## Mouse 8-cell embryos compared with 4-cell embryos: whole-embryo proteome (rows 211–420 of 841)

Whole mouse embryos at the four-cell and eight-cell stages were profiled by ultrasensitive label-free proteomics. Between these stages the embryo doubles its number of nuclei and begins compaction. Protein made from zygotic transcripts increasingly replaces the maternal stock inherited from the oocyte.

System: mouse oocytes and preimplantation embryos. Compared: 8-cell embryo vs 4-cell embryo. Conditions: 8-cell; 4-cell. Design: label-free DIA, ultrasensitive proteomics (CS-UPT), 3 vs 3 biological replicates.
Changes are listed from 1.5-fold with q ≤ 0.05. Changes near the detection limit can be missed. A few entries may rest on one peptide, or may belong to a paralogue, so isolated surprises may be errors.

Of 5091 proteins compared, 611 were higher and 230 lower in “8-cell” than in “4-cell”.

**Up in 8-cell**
gene	fold
Pdcd11	2.7-fold
Ddx47	2.7-fold
Chd4	2.7-fold
Ppan	2.7-fold
Ctu2	2.7-fold
Sp110	2.7-fold
Gatad2a	2.7-fold
Bcl2l14	2.7-fold
Emg1	2.7-fold
Ybx3	2.7-fold
Top2a	2.7-fold
Psat1	2.7-fold
Utp15	2.7-fold
Prpsap1	2.7-fold
Usp48	2.6-fold
Impdh1	2.6-fold
Nbn	2.6-fold
Sgpp1	2.6-fold
Ptrh1	2.6-fold
Rbm28	2.6-fold
Tra2a	2.6-fold
Wdr74	2.6-fold
Trim43b	2.6-fold
Tbrg1	2.6-fold
Prpsap2	2.6-fold
Sall4	2.6-fold
Pramel7	2.5-fold
Cad	2.5-fold
Pwp2	2.5-fold
Krr1	2.5-fold
Pelp1	2.5-fold
Nol10	2.5-fold
Papola	2.5-fold
Marcksl1	2.5-fold
Imp4	2.5-fold
Gpd1l	2.5-fold
Decr2	2.5-fold
Gulo	2.5-fold
Smarca5	2.5-fold
Supt5h	2.5-fold
Heatr3	2.5-fold
Fbl	2.5-fold
Pdxk	2.4-fold
Pum3	2.4-fold
Alpg	2.4-fold
Rbm19	2.4-fold
Wdr46	2.4-fold
Igf2bp1	2.4-fold
Ddx56	2.4-fold
Ccdc43	2.4-fold
Wdr18	2.4-fold
Nol9	2.4-fold
Rrs1	2.4-fold
Exosc10	2.4-fold
Utp4	2.4-fold
Lsm12	2.4-fold
Nop14	2.4-fold
Noc2l	2.4-fold
Aacs	2.4-fold
Nsun5	2.4-fold
Ncoa3	2.3-fold
Chtop	2.3-fold
Ilf3	2.3-fold
Rpl13a	2.3-fold
Baz1b	2.3-fold
H4c1	2.3-fold
Nifk	2.3-fold
Enpp3	2.3-fold
Usp10	2.3-fold
Utp20	2.3-fold
Riok3	2.3-fold
Rif1	2.3-fold
Brix1	2.3-fold
Timm17a	2.3-fold
Nop2	2.3-fold
Rps7	2.3-fold
Rrp12	2.3-fold
Mta3	2.3-fold
Syncrip	2.2-fold
Rpl30	2.2-fold
Tsr1	2.2-fold
Gtpbp4	2.2-fold
Mbd3	2.2-fold
Renbp	2.2-fold
Tbl3	2.2-fold

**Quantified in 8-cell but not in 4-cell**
gene	replicates detected
Rnft1	3/3
Trmt6	3/3
Mrpl16	3/3
Mcrip2	3/3
Qtrt2	3/3
Trmt2a	3/3
Impact	3/3
Chrac1	3/3
Kri1	3/3
Trim27	3/3
Plcd1	3/3
Clk1	3/3
Mnat1	3/3
Caskin1	3/3
Ccdc88c	3/3
Mrpl49	3/3
Toe1	3/3
Plekhf1	3/3
Ptdss2	3/3
Tada1	3/3
Rnaseh2a	3/3
Slc39a4	3/3
Nek9	3/3
Coil	3/3
Champ1	3/3
Ndufaf1	3/3
Med16	3/3
Rbms2	3/3
Kif15	3/3
Mex3c	3/3
Ormdl3	3/3
Ddx55	3/3
Slc25a12	3/3
Nelfb	3/3
Ints12	3/3
Leng8	3/3
Krtcap2	3/3
Rbfa	3/3
Bcl7a	3/3
Ubiad1	3/3
Ppp1r15b	3/3

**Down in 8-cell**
gene	fold
Vma21	2-fold
Retreg3	2-fold
Fut11	2-fold
Agr3	2-fold
Cers6	2-fold
Tcl1b4	2-fold
Mphosph10	2-fold
Atp13a1	2-fold
Mrtfa	2-fold
Mdm4	2-fold
Hmces	2-fold
Cetn2	1.9-fold
Bcl2l1	1.9-fold
Dnajb11	1.9-fold
Syt5	1.9-fold
Zc2hc1a	1.9-fold
Rnf122	1.9-fold
Pdia6	1.9-fold
Hsp90b1	1.9-fold
Stard13	1.9-fold
Phlpp2	1.9-fold
Sil1	1.9-fold
Atp6ap2	1.9-fold
Sfr1	1.9-fold
Fkbp2	1.9-fold
Arl6ip1	1.9-fold
Arln	1.9-fold
Reep5	1.9-fold
Os9	1.9-fold
Rnf185	1.9-fold
Knstrn	1.9-fold
Bod1	1.9-fold
Mff	1.9-fold
Sh2d3c	1.8-fold
Slc23a2	1.8-fold
Cttnbp2nl	1.8-fold
Mospd1	1.8-fold
Slain1	1.8-fold
Calm1/Calm2/Calm3	1.8-fold
Ccdc186	1.8-fold
Dgat1	1.8-fold
Erp29	1.8-fold
Txndc5	1.8-fold
Kctd3	1.8-fold
Tet3	1.8-fold
Vapb	1.8-fold
Cd151	1.8-fold
Skt	1.8-fold
Nudt8	1.8-fold
Pank3	1.8-fold
Rhpn2	1.8-fold
Fip1l1	1.8-fold
Iqsec1	1.8-fold
Ccnt2	1.7-fold
Cyb5a	1.7-fold
Glcci1	1.7-fold
Fam177a1	1.7-fold
Dnajc3	1.7-fold
S100a9	1.7-fold
Bst2	1.7-fold
Q9D9H8	1.7-fold
Canx	1.7-fold
Spats2	1.7-fold
Surf4	1.7-fold
Tbc1d14	1.7-fold
Fam107b	1.7-fold
Ube2h	1.7-fold
Abhd12	1.7-fold
Csrp1	1.7-fold
Dcaf8	1.7-fold
Ccdc97	1.7-fold
Pnpo	1.7-fold
Nusap1	1.7-fold
Dclk1	1.7-fold
Pacrgl	1.7-fold
Ptpn18	1.7-fold
Mea1	1.7-fold
Ganab	1.7-fold
Papss1	1.7-fold
Prmt7	1.7-fold
Whamm	1.7-fold
Cds1	1.7-fold
Reep6	1.6-fold
Map1b	1.6-fold